Title: NCU06344 Disulfide isomerase in Neurospora crassa

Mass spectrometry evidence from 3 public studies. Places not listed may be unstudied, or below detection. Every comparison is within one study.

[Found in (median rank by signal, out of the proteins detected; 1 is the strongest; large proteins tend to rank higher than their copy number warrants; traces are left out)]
mycelium | no. 440 of 3600 (1 study)
conidia | no. 730 of 3600 (1 study)
cultured cells | no. 740 of 3200 (2 studies, 640 to 850)